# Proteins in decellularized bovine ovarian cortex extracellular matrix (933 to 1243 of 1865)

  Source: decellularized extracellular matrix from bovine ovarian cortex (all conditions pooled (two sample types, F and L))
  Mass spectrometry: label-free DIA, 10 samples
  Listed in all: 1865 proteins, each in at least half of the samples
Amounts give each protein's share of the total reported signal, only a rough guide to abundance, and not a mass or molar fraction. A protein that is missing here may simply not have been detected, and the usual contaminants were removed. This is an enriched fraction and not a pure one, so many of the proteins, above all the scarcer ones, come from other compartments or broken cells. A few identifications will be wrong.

| Rank | Gene name | Protein | Share (ppm) | Found in | Usual location |
| --- | --- | --- | --- | --- | --- |
| 933 | RPS24 | Small ribosomal subunit protein eS24 | 40 | 6/10 | cytoplasm and nucleus |
| 934 | NSF | Vesicle-fusing ATPase | 40 | 8/10 |  |
| 935 | TPP1 | Tripeptidyl-peptidase 1 | 40 | 10/10 | lysosome and melanosome |
| 936 | CHP1 | Calcineurin B homologous protein 1 | 40 | 6/10 | nucleus and cytoplasm |
| 937 | PFAS | Formylglycinamide ribonucleotide amidotransferase | 40 | 9/10 |  |
| 938 | VDAC3 | Non-selective voltage-gated ion channel VDAC3 | 39 | 7/10 | mitochondrion and membrane |
| 939 | DDX19A | ATP-dependent RNA helicase DDX19A | 39 | 9/10 | cytoplasm and nucleus |
| 940 | ITIH5 | Inter-alpha-trypsin inhibitor heavy chain H5 | 39 | 10/10 | secreted |
| 941 | EHD1 | EH domain-containing protein 1 | 39 | 7/10 | recycling endosome membrane and early endosome membrane |
| 942 | EPM2AIP1 | EPM2A interacting protein 1 | 39 | 8/10 |  |
| 943 | HEBP1 | Heme-binding protein 1 | 39 | 9/10 | cytoplasm |
| 944 | UGP2 | UTP--glucose-1-phosphate uridylyltransferase | 39 | 7/10 | cytoplasm |
| 945 | CSK | Tyrosine-protein kinase CSK | 39 | 7/10 | cytoplasm and cell membrane |
| 946 | HRMT1L2 | Protein arginine methyltransferase 1 | 39 | 7/10 |  |
| 947 | COPS6 | COP9 signalosome complex subunit 6 | 39 | 6/10 | cytoplasm and nucleus |
| 948 | PSMD9 | 26S proteasome non-ATPase regulatory subunit 9 | 38 | 7/10 |  |
| 949 | OBSL1 | Obscurin like cytoskeletal adaptor 1 | 38 | 8/10 |  |
| 950 | NME3 | Nucleoside diphosphate kinase | 38 | 7/10 |  |
| 951 | HGS | Hepatocyte growth factor-regulated tyrosine kinase substrate | 38 | 9/10 | cytoplasm and early endosome membrane |
| 952 | MAP1S | Microtubule-associated protein 1S | 38 | 8/10 | nucleus and cytoplasm |
| 953 | VPS4A | Vesicle-fusing ATPase | 38 | 6/10 |  |
| 954 | TOMM22 | Mitochondrial import receptor subunit TOM22 homolog | 38 | 8/10 | mitochondrion |
| 955 | YES1 | Tyrosine-protein kinase | 38 | 8/10 |  |
| 956 | ARMC6 | Armadillo repeat containing 6 | 38 | 8/10 |  |
| 957 | RBM3 | RNA binding motif protein 3 | 38 | 6/10 |  |
| 958 | SSRP1 | FACT complex subunit SSRP1 | 38 | 6/10 |  |
| 959 | WDR82 | WD repeat domain 82 | 38 | 7/10 |  |
| 960 | PDZD11 | PDZ domain-containing protein 11 | 38 | 7/10 | cytoplasm and cell junction |
| 961 | EIF6 | eIF6 protein | 37 | 8/10 |  |
| 962 | AHCY | Adenosylhomocysteinase | 37 | 8/10 | cytoplasm and melanosome |
| 963 | TOM1 | Target of myb1 membrane trafficking protein | 37 | 9/10 |  |
| 964 | TRIP6 | Thyroid receptor-interacting protein 6 | 37 | 8/10 | cytoplasm and cytoskeleton |
| 965 | AP2A1 | AP-2 complex subunit alpha | 37 | 7/10 |  |
| 966 | C8G | Complement C8 gamma chain | 37 | 7/10 |  |
| 967 | THRAP3 | Thyroid hormone receptor associated protein 3 | 37 | 8/10 |  |
| 968 | RPL17 | Large ribosomal subunit protein uL22 | 37 | 5/10 | cytoplasm |
| 969 | FARSB | Phenylalanyl-tRNA synthetase beta subunit | 36 | 8/10 |  |
| 970 | ITGA7 | Integrin subunit alpha 7 | 36 | 6/10 |  |
| 971 | EIF2A | Eukaryotic translation initiation factor 2A | 36 | 7/10 |  |
| 972 | MACROD1 | ADP-ribose glycohydrolase MACROD1 | 36 | 9/10 | nucleus |
| 973 | QDPR | Dihydropteridine reductase | 36 | 8/10 |  |
| 974 | FBLIM1 | Filamin-binding LIM protein 1 | 36 | 8/10 | cell junction and focal adhesion |
| 975 | TALDO1 | Transaldolase | 36 | 8/10 | cytoplasm |
| 976 | PFDN4 | Prefoldin subunit 4 | 36 | 6/10 | nucleus and cytoplasm |
| 977 | CAVIN2 | Caveolae associated protein 2 | 36 | 9/10 |  |
| 978 | TBL1XR1 | TBL1X receptor 1 | 36 | 10/10 |  |
| 979 | CFDP2 | Craniofacial development protein 2 | 36 | 7/10 | cytoplasm and nucleus |
| 980 | BAG3 | BAG3 protein | 36 | 8/10 |  |
| 981 | STAM | Signal transducing adaptor molecule | 36 | 7/10 |  |
| 982 | EIF4B | Eukaryotic translation initiation factor 4B | 36 | 9/10 |  |
| 983 | GTF2I | General transcription factor II-I | 35 | 6/10 | cytoplasm and nucleus |
| 984 | PRXL2B | Prostamide/prostaglandin F synthase | 35 | 7/10 | cytoplasm and cytosol |
| 985 | MXRA8 | Matrix remodeling-associated protein 8 | 35 | 10/10 | cell membrane and cell junction |
| 986 | ACTL6A | ACTL6A protein | 35 | 8/10 |  |
| 987 | GPD2 | Glycerol-3-phosphate dehydrogenase, mitochondrial | 35 | 7/10 | mitochondrion |
| 988 | CHRD | Chordin | 35 | 10/10 |  |
| 989 | UPF1 | UPF1 RNA helicase and ATPase | 35 | 6/10 |  |
| 990 | APEH | Acylamino-acid-releasing enzyme | 35 | 9/10 | cytoplasm |
| 991 | STMN1 | Stathmin | 35 | 8/10 | cytoplasm and cytoskeleton |
| 992 | SAMHD1 | Deoxynucleoside triphosphate triphosphohydrolase SAMHD1 | 35 | 5/10 | nucleus and chromosome |
| 993 | SNX3 | Sorting nexin-3 | 35 | 8/10 | early endosome and cytoplasmic vesicle |
| 994 | ATP5PO | ATP synthase peripheral stalk subunit OSCP, mitochondrial | 35 | 6/10 | mitochondrion |
| 995 | DNPEP | Aspartyl aminopeptidase | 35 | 7/10 | cytoplasm |
| 996 | PCYT1A | Choline-phosphate cytidylyltransferase | 35 | 9/10 |  |
| 997 | PARK7 | Parkinson disease protein 7 homolog | 34 | 8/10 | cell membrane and cytoplasm |
| 998 | OSGEP | tRNA N6-adenosine threonylcarbamoyltransferase | 34 | 6/10 | cytoplasm and nucleus |
| 999 | LOC506828 | Pregnancy zone protein | 34 | 7/10 |  |
| 1000 | EIF4A3 | Eukaryotic initiation factor 4A-III | 34 | 7/10 | nucleus and cytoplasm |
| 1001 | AARSD1 | Alanyl-tRNA editing protein Aarsd1 | 34 | 6/10 | cytoplasm |
| 1002 | PEF1 | Penta-EF-hand domain containing 1 | 34 | 10/10 |  |
| 1003 | DECR1 | 2,4-dienoyl-CoA reductase 1 | 34 | 6/10 |  |
| 1004 | SAA1 | Serum amyloid A protein | 34 | 6/10 | secreted |
| 1005 | PDLIM1 | PDZ and LIM domain protein 1 | 34 | 8/10 | cytoplasm and cytoskeleton |
| 1006 | AIFM1 | Apoptosis inducing factor mitochondria associated 1 | 34 | 7/10 |  |
| 1007 | OLA1 | Obg-like ATPase 1 | 34 | 6/10 | cytoplasm and nucleus |
| 1008 | PCOLCE | Procollagen C-endopeptidase enhancer | 34 | 8/10 |  |
| 1009 | IMPA1 | Inositol monophosphatase 1 | 34 | 7/10 | cytoplasm |
| 1010 | CCS | Superoxide dismutase copper chaperone | 34 | 10/10 |  |
| 1011 | QKI | KH domain-containing RNA-binding protein QKI | 34 | 9/10 | nucleus and cytoplasm |
| 1012 | A0A6B9SEE4 | Ig lamda chain variable region | 34 | 6/10 |  |
| 1013 | NDUFS8 | NADH dehydrogenase [ubiquinone] iron-sulfur protein 8, mitochondrial | 34 | 7/10 | mitochondrion |
| 1014 | RPS16 | Small ribosomal subunit protein uS9 | 33 | 7/10 | cytoplasm and nucleus |
| 1015 | RABEP2 | Rab GTPase-binding effector protein 2 | 33 | 7/10 | cytoplasm and early endosome |
| 1016 | GSTM3 | Glutathione S-transferase | 33 | 8/10 |  |
| 1017 | NTPCR | Cancer-related nucleoside-triphosphatase homolog | 33 | 7/10 |  |
| 1018 | HYOU1 | Hypoxia up-regulated 1 | 33 | 8/10 |  |
| 1019 | NDUFB10 | NADH dehydrogenase [ubiquinone] 1 beta subcomplex subunit 10 | 33 | 5/10 | mitochondrion |
| 1020 | CTSB | Cathepsin B | 33 | 7/10 | lysosome and melanosome |
| 1021 | NUTF2 | Nuclear transport factor 2 | 33 | 7/10 | cytoplasm and cytosol |
| 1022 | ALYREF | THO complex subunit 4 | 33 | 5/10 | nucleus and cytoplasm |
| 1023 | RPS20 | Small ribosomal subunit protein uS10 | 33 | 7/10 | cytoplasm |
| 1024 | CHD4 | DNA helicase | 33 | 8/10 |  |
| 1025 | NDUFA4 | Cytochrome c oxidase subunit NDUFA4 | 33 | 6/10 | mitochondrion |
| 1026 | GBA1 | Lysosomal acid glucosylceramidase | 33 | 7/10 | lysosome |
| 1027 | WARS1 | Tryptophan--tRNA ligase, cytoplasmic | 33 | 7/10 | cytoplasm |
| 1028 | MSRB3 | Peptide-methionine (R)-S-oxide reductase | 33 | 9/10 |  |
| 1029 | HDAC1 | Histone deacetylase 1 | 32 | 10/10 | nucleus |
| 1030 | RAD21 | Double-strand-break repair protein rad21 homolog | 32 | 7/10 | nucleus and chromosome |
| 1031 | SEC23IP | SEC23 interacting protein | 32 | 7/10 |  |
| 1032 | SRP72 | Signal recognition particle subunit SRP72 | 32 | 7/10 |  |
| 1033 | CAMK2B | Calcium/calmodulin-dependent protein kinase type II subunit beta | 32 | 10/10 | cytoplasm and cytoskeleton |
| 1034 | DARS1 | Aspartate--tRNA ligase, cytoplasmic | 32 | 9/10 | cytoplasm |
| 1035 | SEPTIN3 | Neuronal-specific septin-3 | 32 | 8/10 | cytoplasm and cytoskeleton |
| 1036 | PPP1R12B | Protein phosphatase 1 regulatory subunit | 32 | 9/10 |  |
| 1037 | ENPP1 | Ectonucleotide pyrophosphatase/phosphodiesterase 1 | 32 | 8/10 |  |
| 1038 | ANPEP | Aminopeptidase N | 32 | 8/10 | cell membrane |
| 1039 | RAD50 | RAD50 double strand break repair protein | 32 | 8/10 |  |
| 1040 | SF3B3 | Splicing factor 3B subunit 3 | 32 | 8/10 | nucleus |
| 1041 | DLAT | Dihydrolipoyllysine-residue acetyltransferase component of pyruvate dehydrogenase complex | 32 | 8/10 | mitochondrion |
| 1042 | APCS | Serum amyloid P-component | 32 | 10/10 | secreted |
| 1043 | FLOT1 | Flotillin-1 | 32 | 7/10 | cell membrane and endosome |
| 1044 | RSPO3 | R-spondin-3 | 32 | 6/10 | secreted |
| 1045 | RPL21 | 60S ribosomal protein L21 | 32 | 7/10 |  |
| 1046 | FAM98B | Family with sequence similarity 98 member B | 32 | 5/10 |  |
| 1047 | COPA | Coatomer subunit alpha | 32 | 9/10 | cytoplasm and Golgi |
| 1048 | CDC42 | Cell division control protein 42 homolog | 32 | 7/10 | cell membrane and midbody |
| 1049 | MDK | Midkine | 31 | 6/10 |  |
| 1050 | CDC37 | Hsp90 co-chaperone Cdc37 | 31 | 10/10 | cytoplasm |
| 1051 | PFKL | ATP-dependent 6-phosphofructokinase, liver type | 31 | 8/10 | cytoplasm |
| 1052 | SERPINB6 | Serpin B6 | 31 | 8/10 | cytoplasm |
| 1053 | CALU | Calumenin | 31 | 6/10 | endoplasmic reticulum and Golgi |
| 1054 | RAB2A | RAB2A, member RAS onco family | 31 | 6/10 |  |
| 1055 | BACC1 | BPTF-associated chromatin complex component 1 | 31 | 9/10 | nucleus |
| 1056 | PSMC2 | 26S proteasome regulatory subunit 7 | 31 | 9/10 | cytoplasm and nucleus |
| 1057 | LBR | 3-beta-hydroxysterol Delta (14)-reductase | 31 | 7/10 |  |
| 1058 | RPL9 | Large ribosomal subunit protein uL6 | 31 | 6/10 | cytoplasm |
| 1059 | HMGB2 | High mobility group protein B2 | 31 | 7/10 | nucleus and chromosome |
| 1060 | SERPINA5 | Plasma serine protease inhibitor | 31 | 6/10 | secreted and extracellular space |
| 1061 | SNU13 | NHP2-like protein 1 | 31 | 6/10 | nucleus and nucleolus |
| 1062 | FAM180B | Family with sequence similarity 180 member B | 31 | 9/10 |  |
| 1063 | BTF3L4 | Transcription factor BTF3 homolog 4 | 31 | 8/10 |  |
| 1064 | PTX3 | Pentraxin-related protein PTX3 | 31 | 9/10 | secreted |
| 1065 | RPL18 | Large ribosomal subunit protein eL18 | 30 | 6/10 | cytoplasm and cytosol |
| 1066 | CIAO1 | Probable cytosolic iron-sulfur protein assembly protein CIAO1 | 30 | 6/10 | cytoplasm |
| 1067 | SMC1A | Structural maintenance of chromosomes protein 1A | 30 | 7/10 | nucleus and chromosome |
| 1068 | RPL5 | Large ribosomal subunit protein uL18 | 30 | 5/10 | cytoplasm and nucleus |
| 1069 | TMOD1 | Tropomodulin-1 | 30 | 7/10 | cytoplasm and cytoskeleton |
| 1070 | SSBP1 | Single-stranded DNA-binding protein, mitochondrial | 30 | 6/10 | mitochondrion |
| 1071 | UBQLN1 | Ubiquilin 1 | 30 | 7/10 |  |
| 1072 | PSMA2 | Proteasome subunit alpha type-2 | 30 | 7/10 | cytoplasm and nucleus |
| 1073 | RBCK1 | RanBP-type and C3HC4-type zinc finger-containing protein 1 | 30 | 8/10 |  |
| 1074 | HNRNPUL1 | Heteroous nuclear ribonucleoprotein U like 1 | 30 | 6/10 |  |
| 1075 | IRF2BP2 | Interferon regulatory factor 2 binding protein 2 | 30 | 10/10 |  |
| 1076 | PTGR3 | Prostaglandin reductase-3 | 30 | 6/10 | peroxisome |
| 1077 | STRN | Striatin | 30 | 5/10 |  |
| 1078 | GOPC | Golgi associated PDZ and coiled-coil motif containing | 30 | 8/10 |  |
| 1079 | PXDN | Peroxidase | 30 | 8/10 |  |
| 1080 | USO1 | General vesicular transport factor p115 | 29 | 7/10 | cytoplasm and cytosol |
| 1081 | RPS17 | Small ribosomal subunit protein eS17 | 29 | 5/10 | cytoplasm and nucleus |
| 1082 | SLC25A24 | Mitochondrial adenyl nucleotide antiporter SLC25A24 | 29 | 7/10 | mitochondrion |
| 1083 | LAMA1 | Laminin subunit alpha 1 | 29 | 10/10 |  |
| 1084 | PSPC1 | Paraspeckle component 1 | 29 | 10/10 | nucleus and nucleolus |
| 1085 | SUCLA2 | Succinate--CoA ligase [ADP-forming] subunit beta, mitochondrial | 29 | 9/10 | mitochondrion |
| 1086 | GPX7 | Glutathione peroxidase 7 | 29 | 6/10 | secreted |
| 1087 | TNS2 | Tensin 2 | 29 | 9/10 |  |
| 1088 | BOLA2B | Uncharacterized protein | 29 | 8/10 |  |
| 1089 | MFAP5 | Microfibrillar-associated protein 5 | 29 | 7/10 | secreted and extracellular space |
| 1090 | FGF2 | Fibroblast growth factor 2 | 29 | 6/10 | secreted and nucleus |
| 1091 | CYB5R3 | NADH-cytochrome b5 reductase 3 | 29 | 7/10 | endoplasmic reticulum and mitochondrion |
| 1092 | CD2BP2 | CD2 cytoplasmic tail binding protein 2 | 29 | 7/10 |  |
| 1093 | FASN | Fatty acid synthase | 29 | 8/10 | cytoplasm and melanosome |
| 1094 | CPSF6 | Cleavage and polyadenylation specificity factor subunit 6 | 29 | 8/10 | nucleus and nucleoplasm |
| 1095 | CETN2 | Centrin-2 | 29 | 10/10 | cytoplasm and cytoskeleton |
| 1096 | RING1 | E3 ubiquitin-protein ligase RING1 | 29 | 6/10 |  |
| 1097 | BCKDHA | 2-oxoisovalerate dehydrogenase subunit alpha, mitochondrial | 29 | 6/10 | mitochondrion |
| 1098 | ENPP6 | Glycerophosphocholine choline phosphodiesterase ENPP6 | 29 | 10/10 | cell membrane |
| 1099 | RDX | Radixin | 29 | 7/10 | cell membrane and cytoplasm |
| 1100 | NME7 | Nucleoside diphosphate kinase homolog 7 | 29 | 7/10 | cytoplasm and cytoskeleton |
| 1101 | RAB21 | Ras-related protein Rab-21 | 29 | 9/10 | endoplasmic reticulum and Golgi |
| 1102 | ATP6V1A | V-type proton ATPase catalytic subunit A | 29 | 7/10 | cytoplasm and cytosol |
| 1103 | Q58CU6 | Uncharacterized protein C1orf198 homolog | 28 | 8/10 | cytoplasm |
| 1104 | NDUFA10 | NADH dehydrogenase [ubiquinone] 1 alpha subcomplex subunit 10, mitochondrial | 28 | 7/10 | mitochondrion |
| 1105 | PRAF2 | PRA1 family protein 2 | 28 | 6/10 | endosome membrane |
| 1106 | ILF2 | Interleukin enhancer binding factor 2 | 28 | 8/10 |  |
| 1107 | CDC5L | Cell division cycle 5-like protein | 28 | 6/10 | nucleus and cytoplasm |
| 1108 | RELA | NF-kappaB transcription factor p65 subunit | 28 | 6/10 |  |
| 1109 | RPN2 | Dolichyl-diphosphooligosaccharide--protein glycosyltransferase subunit 2 | 28 | 7/10 | endoplasmic reticulum |
| 1110 | PSMD14 | 26S proteasome regulatory subunit RPN11 | 28 | 7/10 |  |
| 1111 | S100A10 | Protein S100-A10 | 28 | 6/10 |  |
| 1112 | CTNND1 | Catenin delta 1 | 28 | 8/10 |  |
| 1113 | PDHA1 | Pyruvate dehydrogenase E1 component subunit alpha, somatic form, mitochondrial | 28 | 8/10 | mitochondrion |
| 1114 | IGF2 | Insulin-like growth factor 2 | 28 | 8/10 | secreted |
| 1115 | SLC25A3 | Solute carrier family 25 member 3 | 28 | 8/10 | mitochondrion |
| 1116 | DHX15 | RNA helicase | 28 | 7/10 |  |
| 1117 | HDLBP | High density lipoprotein binding protein | 28 | 6/10 |  |
| 1118 | PRDX3 | Thioredoxin-dependent peroxide reductase, mitochondrial | 28 | 7/10 | mitochondrion and cytoplasm |
| 1119 | ADPRS | ADP-ribosylhydrolase ARH3 | 27 | 8/10 | nucleus and cytoplasm |
| 1120 | NDRG3 | Protein NDRG3 | 27 | 7/10 |  |
| 1121 | CNPY2 | Canopy 2 homolog (Zebrafish) | 27 | 7/10 |  |
| 1122 | Q2KIT0 | Protein HP-20 homolog | 27 | 7/10 | secreted |
| 1123 | CBR1 | Carbonyl reductase [NADPH] 1 | 27 | 7/10 | cytoplasm |
| 1124 | MMP23 | Matrix metalloproteinase-23 | 27 | 8/10 | membrane and endoplasmic reticulum |
| 1125 | LOC100336868 | Sushi domain-containing protein | 27 | 5/10 |  |
| 1126 | ECHS1 | Enoyl-CoA hydratase, mitochondrial | 27 | 7/10 | mitochondrion |
| 1127 | FKBP10 | Peptidyl-prolyl cis-trans isomerase FKBP10 | 27 | 7/10 | endoplasmic reticulum |
| 1128 | DYNC1LI1 | Dynein light intermediate chain | 27 | 7/10 |  |
| 1129 | PRDX5 | Peroxiredoxin-5, mitochondrial | 27 | 7/10 | mitochondrion and cytoplasm |
| 1130 | HK1 | Hexokinase | 27 | 6/10 |  |
| 1131 | MED22 | Mediator of RNA polymerase II transcription subunit 22 | 27 | 7/10 | nucleus |
| 1132 | EHD4 | EH domain containing 4 | 27 | 8/10 |  |
| 1133 | TMED10 | Transmembrane emp24 domain-containing protein 10 | 27 | 7/10 | endoplasmic reticulum and Golgi |
| 1134 | ANXA3 | Annexin A3 | 27 | 7/10 |  |
| 1135 | RPS9 | Small ribosomal subunit protein uS4 | 27 | 6/10 | cytoplasm and nucleus |
| 1136 | COMT | Catechol O-methyltransferase | 27 | 8/10 | cytoplasm and cell membrane |
| 1137 | PCBD1 | Pterin-4-alpha-carbinolamine dehydratase | 27 | 7/10 | cytoplasm and nucleus |
| 1138 | GNPDA1 | Glucosamine-6-phosphate deaminase 1 | 27 | 6/10 | cytoplasm |
| 1139 | CNRIP1 | CB1 cannabinoid receptor-interacting protein 1 | 27 | 7/10 |  |
| 1140 | STOML2 | Stomatin-like protein 2, mitochondrial | 27 | 7/10 | cell membrane and mitochondrion |
| 1141 | RPL19 | Large ribosomal subunit protein eL19 | 27 | 6/10 | cytoplasm |
| 1142 | OSTF1 | Osteoclast-stimulating factor 1 | 26 | 8/10 | cytoplasm |
| 1143 | PC | Pyruvate carboxylase, mitochondrial | 26 | 7/10 | mitochondrion |
| 1144 | PPFIBP1 | PPFIA binding protein 1 | 26 | 6/10 |  |
| 1145 | PYCR2 | Pyrroline-5-carboxylate reductase 2 | 26 | 7/10 | cytoplasm and mitochondrion |
| 1146 | ELP1 | Elongator complex protein 1 | 26 | 7/10 |  |
| 1147 | PFDN5 | Prefoldin subunit 5 | 26 | 9/10 | nucleus |
| 1148 | FXR1 | RNA-binding protein FXR1 | 26 | 6/10 | cytoplasm and cytoplasmic ribonucleoprotein granule |
| 1149 | P3H1 | Procollagen-proline 3-dioxygenase | 26 | 7/10 |  |
| 1150 | SF1 | Splicing factor 1 | 26 | 9/10 |  |
| 1151 | CSTB | Cystatin-B | 26 | 6/10 | cytoplasm |
| 1152 | CYB5A | Cytochrome b5 | 26 | 7/10 | endoplasmic reticulum and microsome membrane |
| 1153 | NUCB1 | Nucleobindin-1 | 26 | 8/10 | Golgi and cytoplasm |
| 1154 | CTNNB1 | Catenin beta-1 | 26 | 8/10 | cytoplasm and nucleus |
| 1155 | EIF1AX | Eukaryotic translation initiation factor 4C | 26 | 6/10 |  |
| 1156 | ITGB4 | Integrin beta | 26 | 7/10 |  |
| 1157 | PYGB | Glycogen phosphorylase, brain form | 26 | 6/10 |  |
| 1158 | BRCC3 | Lys-63-specific deubiquitinase BRCC36 | 26 | 6/10 | nucleus and cytoplasm |
| 1159 | ITGA8 | Integrin subunit alpha 8 | 26 | 6/10 |  |
| 1160 | GTPBP1 | GTP-binding protein 1 | 26 | 6/10 | cytoplasm |
| 1161 | AKR1A1 | Aldo-keto reductase family 1 member A1 | 26 | 8/10 | cytoplasm and cytosol |
| 1162 | TXLNA | Taxilin alpha | 25 | 8/10 |  |
| 1163 | RPS18 | Small ribosomal subunit protein uS13 | 25 | 6/10 | cytoplasm |
| 1164 | PSIP1 | PC4 and SFRS1-interacting protein | 25 | 5/10 | nucleus |
| 1165 | MTURN | Maturin | 25 | 6/10 | cytoplasm |
| 1166 | NDUFA8 | NADH dehydrogenase [ubiquinone] 1 alpha subcomplex subunit 8 | 25 | 6/10 | mitochondrion |
| 1167 | PRKCA | Protein kinase C alpha type | 25 | 7/10 | cytoplasm and cell membrane |
| 1168 | SNX1 | Sorting nexin-1 | 25 | 6/10 | endosome membrane and Golgi |
| 1169 | DYNLL1 | Dynein light chain 1, cytoplasmic | 25 | 6/10 | cytoplasm and cytoskeleton |
| 1170 | MYO6 | Unconventional myosin-VI | 25 | 6/10 | Golgi and nucleus |
| 1171 | RPL26 | Large ribosomal subunit protein uL24 | 25 | 6/10 | cytoplasm |
| 1172 | MCM3 | DNA replication licensing factor MCM3 | 25 | 7/10 | nucleus and chromosome |
| 1173 | RPRD1B | Regulation of nuclear pre-mRNA domain containing 1B | 25 | 6/10 |  |
| 1174 | AARS1 | Alanine--tRNA ligase | 25 | 9/10 |  |
| 1175 | ASPH | Aspartyl/asparaginyl beta-hydroxylase | 25 | 7/10 | endoplasmic reticulum |
| 1176 | SLC25A6 | ADP/ATP translocase 3 | 25 | 8/10 | mitochondrion and membrane |
| 1177 | G3N0N8 | Uncharacterized protein | 25 | 6/10 |  |
| 1178 | PALM | Paralemmin | 25 | 7/10 |  |
| 1179 | NCOA5 | Nuclear receptor coactivator 5 | 25 | 7/10 |  |
| 1180 | MSH2 | DNA mismatch repair protein Msh2 | 25 | 7/10 | nucleus and chromosome |
| 1181 | ARGLU1 | Arginine and glutamate-rich protein 1 | 25 | 6/10 | nucleus and chromosome |
| 1182 | DNAJA1 | DnaJ homolog subfamily A member 1 | 24 | 7/10 | membrane and cytoplasm |
| 1183 | LSM1 | U6 snRNA-associated Sm-like protein LSm1 | 24 | 7/10 | cytoplasm and p-body |
| 1184 | PRKAR1A | cAMP-dependent protein kinase type I-alpha regulatory subunit | 24 | 8/10 | cell membrane |
| 1185 | SREK1 | Splicing regulatory glutamic acid and lysine rich protein 1 | 24 | 7/10 |  |
| 1186 | SEC22B | SEC22 vesicle-trafficking protein homolog B | 24 | 7/10 |  |
| 1187 | DDB1 | DNA damage-binding protein 1 | 24 | 6/10 | cytoplasm and nucleus |
| 1188 | CUTC | Copper homeostasis protein cutC homolog | 24 | 6/10 |  |
| 1189 | STXBP1 | Syntaxin-binding protein 1 | 24 | 7/10 | cytoplasm and cytosol |
| 1190 | RANBP1 | Ran-specific GTPase-activating protein | 24 | 7/10 |  |
| 1191 | DBT | Lipoamide acyltransferase component of branched-chain alpha-keto acid dehydrogenase complex, mitochondrial | 24 | 7/10 | mitochondrion |
| 1192 | AP3B1 | AP-3 complex subunit beta-1 | 24 | 7/10 | cytoplasmic vesicle and clathrin-coated vesicle membrane |
| 1193 | DCI | 3,2-trans-enoyl-CoA isomerase, mitochondrial | 24 | 6/10 |  |
| 1194 | SQOR | Sulfide quinone oxidoreductase | 24 | 8/10 |  |
| 1195 | SMARCC2 | SWI/SNF related, matrix associated, actin dependent regulator of chromatin subfamily c member 2 | 24 | 5/10 |  |
| 1196 | ZBTB20 | Zinc finger and BTB domain containing 20 | 24 | 8/10 |  |
| 1197 | ELP5 | Elongator complex protein 5 | 24 | 6/10 |  |
| 1198 | ALDH18A1 | Delta-1-pyrroline-5-carboxylate synthase | 23 | 7/10 |  |
| 1199 | ATP6V1B2 | V-type proton ATPase subunit B, brain isoform | 23 | 7/10 | apical cell membrane and melanosome |
| 1200 | CTSZ | Cathepsin Z | 23 | 7/10 | lysosome |
| 1201 | SPAG9 | Sperm associated antigen 9 | 23 | 6/10 |  |
| 1202 | GSTT2 | Glutathione transferase | 23 | 8/10 |  |
| 1203 | LRG1 | Leucine rich alpha-2-glycoprotein 1 | 23 | 9/10 |  |
| 1204 | MYO1D | Unconventional myosin-Id | 23 | 7/10 | cytoplasm and perikaryon |
| 1205 | PSMB3 | Proteasome subunit beta type-3 | 23 | 6/10 | cytoplasm and nucleus |
| 1206 | HSD17B8 | Hydroxysteroid 17-beta dehydrogenase 8 | 23 | 6/10 |  |
| 1207 | RBBP4 | Histone-binding protein RBBP4 | 23 | 6/10 | nucleus and chromosome |
| 1208 | CDK5 | Cyclin-dependent kinase 5 | 23 | 7/10 | nucleus and cytoplasm |
| 1209 | SMAD2 | Mothers against decapentaplegic homolog 2 | 23 | 7/10 | cytoplasm and nucleus |
| 1210 | GNA11 | Guanine nucleotide-binding protein subunit alpha-11 | 23 | 7/10 | cell membrane and cytoplasm |
| 1211 | BPHL | Biphenyl hydrolase like | 23 | 6/10 |  |
| 1212 | TP53BP1 | Tumor protein p53 binding protein 1 | 23 | 6/10 |  |
| 1213 | CDH11 | Cadherin 11 | 23 | 6/10 |  |
| 1214 | RAB18 | Ras-related protein Rab-18 | 23 | 6/10 | endoplasmic reticulum and Golgi |
| 1215 | KIF5B | Kinesin-like protein | 23 | 8/10 |  |
| 1216 | ETFB | Electron transfer flavoprotein subunit beta | 23 | 6/10 | mitochondrion |
| 1217 | RPS19 | Small ribosomal subunit protein eS19 | 23 | 6/10 | cytoplasm and nucleus |
| 1218 | CORO1C | Coronin | 23 | 6/10 |  |
| 1219 | A0A3Q1MHP4 | Uncharacterized protein | 22 | 6/10 |  |
| 1220 | MBNL1 | Muscleblind like splicing regulator 1 | 22 | 9/10 |  |
| 1221 | PODN | Podocan | 22 | 6/10 |  |
| 1222 | EIF3B | Eukaryotic translation initiation factor 3 subunit B | 22 | 7/10 | cytoplasm and stress granule |
| 1223 | USP7 | Ubiquitin carboxyl-terminal hydrolase 7 | 22 | 8/10 |  |
| 1224 | EXOSC1 | Exosome component 1 | 22 | 5/10 |  |
| 1225 | HADHB | Trifunctional enzyme subunit beta, mitochondrial | 22 | 6/10 | mitochondrion and endoplasmic reticulum |
| 1226 | RPL34 | 60S ribosomal protein L34 | 22 | 5/10 |  |
| 1227 | PSAP | Prosaposin | 22 | 8/10 | lysosome and secreted |
| 1228 | CSPG4 | Chondroitin sulfate proteoglycan 4 | 22 | 6/10 |  |
| 1229 | MMP3 | Matrix metallopeptidase 3 | 22 | 9/10 |  |
| 1230 | BTF3 | Transcription factor BTF3 | 22 | 6/10 |  |
| 1231 | GNAI3 | G protein subunit alpha i3 | 22 | 6/10 |  |
| 1232 | UPRT | Uracil phosphoribosyltransferase homolog | 22 | 7/10 | cytoplasm and nucleus |
| 1233 | GCSH | Glycine cleavage system H protein, mitochondrial | 22 | 7/10 | mitochondrion |
| 1234 | SUCLG2 | Succinate--CoA ligase [GDP-forming] subunit beta, mitochondrial | 22 | 6/10 | mitochondrion |
| 1235 | PSMB1 | Proteasome subunit beta type-1 | 22 | 5/10 | cytoplasm and nucleus |
| 1236 | NFYC | Nuclear transcription factor Y subunit gamma | 22 | 8/10 | nucleus |
| 1237 | SERPINI2 | SERPINI2 protein | 21 | 6/10 |  |
| 1238 | TXNRD2 | Thioredoxin reductase 2, mitochondrial | 21 | 6/10 | mitochondrion |
| 1239 | CPSF7 | Cleavage and polyadenylation specific factor 7 | 21 | 7/10 |  |
| 1240 | RAB23 | RAB23, member RAS onco family | 21 | 5/10 |  |
| 1241 | DDX6 | RNA helicase | 21 | 7/10 |  |
| 1242 | NRP2 | Neuropilin | 21 | 5/10 |  |
| 1243 | SPP2 | Secreted phosphoprotein 24 | 21 | 9/10 | secreted |